Title: ANAPC15 (Anaphase-promoting complex subunit 15) in Homo sapiens

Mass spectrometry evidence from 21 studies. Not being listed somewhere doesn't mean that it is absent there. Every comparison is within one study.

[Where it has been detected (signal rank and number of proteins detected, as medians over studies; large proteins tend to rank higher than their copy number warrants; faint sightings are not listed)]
colon organoids; #3300 of 6800 (1 study)
induced pluripotent stem cells; #4000 of 8700 (2 studies, 3800 to 4100)
HEK293 cells; #4300 of 7700 (3 studies, 3200 to 5200)
K562 cells; #4600 of 7700 (3 studies, 2600 to 5900)
HEK293T cells; #4500 of 7100 (5 studies, 1600 to 6900)
iPSC-derived macrophages; #5100 of 9100 (1 study)
Huh7 cells; #4600 of 7200 (1 study)
iPSC-derived cardiomyocytes; #6900 of 11000 (1 study)

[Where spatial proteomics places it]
cytosol; NCI-H1975 cells

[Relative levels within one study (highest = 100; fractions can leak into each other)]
fractions of neural stem cells: nucleus 100, whole 24, cytosol 12

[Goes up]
human HCT-116 colon cancer cells; CB039 (24 h) vs DMSO: 3.8× (n=4)
human induced pluripotent stem cells 201B7 vs human dermal fibroblasts HDF1388 in culture; iPSC 201B7 vs parental dermal fibroblasts: 2.2× (n=3)

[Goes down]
human HEK293T cells; DMAC1 knockout vs wild type: 2.2× (n=3)
human HEK293T cells; NDUFA8 knockout vs wild type: 1.9× (n=3)
human HEK293T cells; NDUFAF4 knockout vs wild type: 1.9× (n=3)
human HEK293T cells; MG132 vs DMSO in complete medium: 2× (n=4)
human HEK293T cells; MG132 vs DMSO in cysteine-free medium: 1.9× (n=4)
human SH-SY5Y neuroblastoma cells; differentiated vs undifferentiated, wild type: 2.4× (n=3)

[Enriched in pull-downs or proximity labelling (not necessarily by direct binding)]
streptavidin-bead pull-downs from human HEK293T cell lysate; nucleosome pull-down vs empty beads: quantified only in nucleosome (n=3)
streptavidin-bead pull-downs from human HEK293T cell lysate; chromatosome (unmodified H1.2) pull-down vs empty beads: quantified only in chromatosome unmodified (n=3)

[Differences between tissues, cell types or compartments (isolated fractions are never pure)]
human neural stem cells; nucleus vs whole cell input: 4.1× higher (n=4)
human neural stem cells; nucleus vs cytosol: 6.8× higher (n=4)